CHLRE_05g233300v5 diphthine methyl ester synthase, Chlamydomonas reinhardtii

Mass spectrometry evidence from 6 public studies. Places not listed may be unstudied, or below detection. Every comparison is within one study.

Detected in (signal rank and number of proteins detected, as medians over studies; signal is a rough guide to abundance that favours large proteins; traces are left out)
- cultured cells; rank 2300 of 4400 (4 studies, 1800 to 3200)

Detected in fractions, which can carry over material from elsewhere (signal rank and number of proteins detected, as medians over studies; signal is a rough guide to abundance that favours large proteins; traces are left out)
- cilia; rank 120 of 1100 (1 study)

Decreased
- Chlamydomonas reinhardtii cells grown photoautotrophically in TP medium (strains CC-124, CC-125 and CC-4375 IFT46::YFP) | high light for 24 h vs normal light | 1.6-fold (n=12)